Title: Proteome of human non-small cell lung cancer tumour tissue (1 to 197 of 4735)

Resected tumours from patients with either lung adenocarcinoma or lung squamous cell carcinoma, the two main subtypes of non-small cell lung cancer, were homogenised and analysed by label-free mass spectrometry. The two subtypes are considered together here. Tumour samples contain cancer cells along with stroma, immune cells and blood.

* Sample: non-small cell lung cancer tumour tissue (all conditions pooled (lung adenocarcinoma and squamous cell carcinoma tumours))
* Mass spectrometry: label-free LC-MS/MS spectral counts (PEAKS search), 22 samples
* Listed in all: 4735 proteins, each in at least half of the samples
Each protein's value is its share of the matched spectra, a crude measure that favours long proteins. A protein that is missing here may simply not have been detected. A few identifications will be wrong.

gene name	protein id	abundance (%)	seen in
HBA1	P69905	1	22/22
HBB	P68871	1	22/22
ACTB	P60709	0.76	22/22
AHNAK	Q09666	0.72	22/22
FLNA	P21333	0.69	22/22
GAPDH	P04406	0.66	22/22
PLEC	Q15149	0.52	22/22
VIM	P08670	0.51	22/22
ENO1	P06733	0.42	22/22
DYNC1H1	Q14204	0.4	22/22
TLN1	Q9Y490	0.37	22/22
C3	P01024	0.36	22/22
SPTAN1	Q13813	0.34	22/22
MYH9	P35579	0.33	22/22
HSPD1	P10809	0.31	22/22
TF	P02787	0.31	22/22
FLNB	O75369	0.3	22/22
HSP90B1	P14625	0.3	22/22
PRKDC	P78527	0.3	22/22
SPTBN1	Q01082	0.28	22/22
PKM	P14618	0.28	22/22
TUBA1B	P68363	0.28	22/22
CLTC	Q00610	0.27	22/22
IQGAP1	P46940	0.27	22/22
TUBB	P07437	0.26	22/22
EEF1A1	P68104	0.25	22/22
APOB	P04114	0.24	22/22
ACTN4	O43707	0.24	22/22
A2M	P01023	0.23	22/22
EEF2	P13639	0.23	22/22
SERPINA1	P01009	0.22	22/22
COL6A3	P12111	0.22	22/22
ALDOA	P04075	0.22	22/22
UBA1	P22314	0.21	22/22
HSPA5	P11021	0.2	22/22
VCP	P55072	0.2	22/22
HSP90AB1	P08238	0.2	22/22
ACTA2	P62736	0.19	22/22
MYOF	Q9NZM1	0.19	22/22
ATP5F1B	P06576	0.19	22/22
COL14A1	Q05707	0.19	22/22
MACF1	Q9UPN3	0.18	22/22
VCL	P18206	0.18	22/22
FASN	P49327	0.18	22/22
ANXA2	P07355	0.18	22/22
FN1	P02751	0.18	22/22
PGK1	P00558	0.18	22/22
HSPG2	P98160	0.17	22/22
LCP1	P13796	0.17	22/22
LRP1	Q07954	0.17	22/22
TKT	P29401	0.16	22/22
HSPA8	P11142	0.16	22/22
HSP90AA1	P07900	0.16	22/22
ACTN1	P12814	0.16	22/22
PDIA3	P30101	0.15	22/22
C4B	P0C0L5	0.15	22/22
GANAB	Q14697	0.15	22/22
PPIA	P62937	0.15	22/22
MSN	P26038	0.15	22/22
PDIA4	P13667	0.15	22/22
CFH	P08603	0.15	22/22
P4HB	P07237	0.14	22/22
CALR	P27797	0.14	22/22
MVP	Q14764	0.14	22/22
LDHA	P00338	0.14	22/22
ACTG1	P63261	0.14	22/22
COL12A1	Q99715	0.14	22/22
GSN	P06396	0.14	22/22
EPRS1	P07814	0.14	22/22
ANXA6	P08133	0.14	22/22
TPI1	P60174	0.14	22/22
COPA	P53621	0.14	22/22
KRT8	P05787	0.13	22/22
CP	P00450	0.13	22/22
UGGT1	Q9NYU2	0.13	22/22
HBD	P02042	0.13	22/22
LMNA	P02545	0.13	22/22
GCN1	Q92616	0.13	22/22
HYOU1	Q9Y4L1	0.13	22/22
HP	P00738	0.12	22/22
DPYSL2	Q16555	0.12	22/22
HSPA1A/HSPA1B	P0DMV8	0.12	22/22
GDI2	P50395	0.12	22/22
TNC	P24821	0.12	22/22
SND1	Q7KZF4	0.12	22/22
MYH11	P35749	0.12	22/22
KRT19	P08727	0.12	15/22
HPX	P02790	0.12	22/22
HADHA	P40939	0.12	22/22
YWHAE	P62258	0.12	22/22
CFL1	P23528	0.12	22/22
LAP3	P28838	0.11	22/22
GPI	P06744	0.11	22/22
LRPPRC	P42704	0.11	22/22
ACO2	Q99798	0.11	22/22
CTSD	P07339	0.11	22/22
F13A1	P00488	0.11	22/22
SNRNP200	O75643	0.11	22/22
COPB1	P53618	0.11	22/22
ANXA1	P04083	0.11	22/22
ANXA5	P08758	0.11	22/22
LTF	P02788	0.11	22/22
XRCC5	P13010	0.11	22/22
GSTP1	P09211	0.11	22/22
HSPA4	P34932	0.11	22/22
DHX9	Q08211	0.11	22/22
RRBP1	Q9P2E9	0.11	22/22
ATP5F1A	P25705	0.11	22/22
COPG1	Q9Y678	0.11	22/22
ILF3	Q12906	0.11	22/22
RNF213	Q63HN8	0.1	22/22
ATP2A2	P16615	0.1	22/22
WDR1	O75083	0.1	22/22
PRPF8	Q6P2Q9	0.1	22/22
PLS3	P13797	0.1	22/22
IGHA1	P01876	0.1	22/22
LDHB	P07195	0.1	22/22
LTA4H	P09960	0.1	22/22
HUWE1	Q7Z6Z7	0.1	22/22
TGM2	P21980	0.1	22/22
APOA1	P02647	0.1	22/22
CAND1	Q86VP6	0.099	22/22
HDLBP	Q00341	0.099	22/22
SAMHD1	Q9Y3Z3	0.099	22/22
NUMA1	Q14980	0.099	22/22
STAT1	P42224	0.098	22/22
ATIC	P31939	0.098	22/22
PRDX6	P30041	0.097	22/22
CAP1	Q01518	0.096	22/22
KPNB1	Q14974	0.095	22/22
IPO5	O00410	0.094	22/22
RPN1	P04843	0.094	22/22
FGB	P02675	0.094	22/22
AKAP12	Q02952	0.094	22/22
NPEPPS	P55786	0.093	22/22
PYGB	P11216	0.093	22/22
VDAC1	P21796	0.092	22/22
TYMP	P19971	0.092	22/22
FGG	P02679	0.092	22/22
XRCC6	P12956	0.091	22/22
MYLK	Q15746	0.09	22/22
PSMD2	Q13200	0.09	22/22
IGKC	P01834	0.09	22/22
XPO1	O14980	0.09	22/22
PTPRC	P08575	0.089	22/22
KTN1	Q86UP2	0.089	22/22
FBLN1	P23142	0.089	22/22
ATP1A1	P05023	0.089	22/22
EIF5A	P63241	0.089	22/22
EIF4A1	P60842	0.088	22/22
PFN1	P07737	0.088	22/22
CAPN1	P07384	0.088	22/22
SOD2	P04179	0.088	22/22
OGDH	Q02218	0.087	22/22
CAPN2	P17655	0.087	22/22
ALDH1A1	P00352	0.087	22/22
CCT5	P48643	0.086	22/22
GC	P02774	0.086	22/22
TPR	P12270	0.085	22/22
HSPA9	P38646	0.085	22/22
DCTN1	Q14203	0.085	22/22
CCT2	P78371	0.085	22/22
GOLGB1	Q14789	0.085	22/22
DSP	P15924	0.085	22/22
PSMD1	Q99460	0.084	22/22
POSTN	Q15063	0.084	22/22
HNRNPL	P14866	0.084	22/22
ESYT1	Q9BSJ8	0.083	22/22
CNDP2	Q96KP4	0.083	22/22
PARP1	P09874	0.083	22/22
SERPINH1	P50454	0.083	22/22
AARS1	P49588	0.083	22/22
COPB2	P35606	0.083	22/22
YWHAZ	P63104	0.083	22/22
SF3B1	O75533	0.083	22/22
HNRNPK	P61978	0.082	22/22
PDCD6IP	Q8WUM4	0.082	22/22
EIF4G1	Q04637	0.082	22/22
RANBP2	P49792	0.082	22/22
DPYSL3	Q14195	0.082	22/22
CKAP4	Q07065	0.082	22/22
TRIM28	Q13263	0.081	22/22
VAT1	Q99536	0.081	22/22
HNRNPM	P52272	0.081	22/22
CTNNA1	P35221	0.08	22/22
EEF1G	P26641	0.08	22/22
AP2B1	P63010	0.08	22/22
CCT8	P50990	0.08	22/22
ATP6V1A	P38606	0.08	22/22
IGF2R	P11717	0.08	22/22
KRT18	P05783	0.08	22/22
SERPINA3	P01011	0.08	22/22
VARS1	P26640	0.079	22/22
NAMPT	P43490	0.079	22/22
CA1	P00915	0.079	22/22
LPP	Q93052	0.078	22/22
ACTR3	P61158	0.078	22/22

Compared with typical normal lung, this tumour list puts more weight on glycolytic enzymes (GAPDH, alpha-enolase, pyruvate kinase PKM, phosphoglycerate kinase 1, aldolase A), chaperones (HSP60, endoplasmin, BiP, HSP90-beta) and fatty acid synthase, consistent with proliferating cancer cells. Haemoglobin and plasma proteins are still present, as expected for a vascularised whole-tissue sample. Values are spectral counts, so very large proteins such as plectin, AHNAK, DNA-PKcs and dynein heavy chain are favoured in the ranking.